# HINT2 (Histidine triad nucleotide binding protein 2), Equus caballus

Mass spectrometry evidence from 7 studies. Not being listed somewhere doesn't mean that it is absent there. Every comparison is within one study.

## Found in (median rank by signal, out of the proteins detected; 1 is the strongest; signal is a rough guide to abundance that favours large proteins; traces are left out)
- right ventricle: #340 of 4600 (1 study)
- left atrium: #320 of 3100 (3 studies, 170 to 360)
- left ventricle: #360 of 3600 (2 studies, 360 to 370)
- right atrium: #390 of 3900 (2 studies, 360 to 420)
- deep digital flexor tendon: #1300 of 3900 (1 study)
- superficial digital flexor tendon: #1900 of 4600 (1 study)
- articular cartilage: #1500 of 3000 (1 study)
- common digital extensor tendon: #1800 of 3800 (1 study)
- endometrium: #1400 of 2000 (1 study)
- myofibroblasts: #2100 of 3200 (1 study)